**HexCer 18:0;O3/22:1**

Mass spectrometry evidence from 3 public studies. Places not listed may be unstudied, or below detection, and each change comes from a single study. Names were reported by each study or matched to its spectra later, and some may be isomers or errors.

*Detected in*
* skeletal muscle (Danio rerio)	1 study
* bone (Homo sapiens)	1 study

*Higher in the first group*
* adipose tissue of wild-caught male Mozambique tilapia from Loskop Dam | pansteatitis vs healthy, in males | 30× (n=9)